## CD276 (CD276 molecule), Equus caballus

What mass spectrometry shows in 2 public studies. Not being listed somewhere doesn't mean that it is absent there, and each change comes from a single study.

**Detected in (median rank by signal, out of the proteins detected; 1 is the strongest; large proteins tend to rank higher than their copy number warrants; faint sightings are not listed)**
• myofibroblasts  rank 2000 of 3200 (1 study)
• superficial digital flexor tendon  rank 2400 of 4600 (1 study)
• common digital extensor tendon  rank 2500 of 3800 (1 study)